# TCDM_04359, Uncharacterized protein, Trypanosoma cruzi

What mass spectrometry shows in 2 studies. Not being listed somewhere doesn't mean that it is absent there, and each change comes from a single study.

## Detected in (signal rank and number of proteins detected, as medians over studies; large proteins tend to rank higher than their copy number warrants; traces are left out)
* cultured cells	#1200 of 3400 (2 studies, 1200 to 1300)
* cultured cells (Trypanosoma cruzi with Rattus norvegicus)	#1600 of 3100 (1 study)

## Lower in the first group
* Trypanosoma cruzi Sylvio X10 amastigotes purified from infected H9-C2 cardiomyocyte cultures vs Trypanosoma cruzi Sylvio X10 epimastigotes from axenic culture; amastigotes vs epimastigotes: 1.6-fold (n=4)
* Trypanosoma cruzi Sylvio X10 cell culture-derived trypomastigotes from infected H9-C2 cardiomyocyte cultures vs Trypanosoma cruzi Sylvio X10 epimastigotes from axenic culture; cell-derived trypomastigotes vs epimastigotes: 1.9-fold (n=4)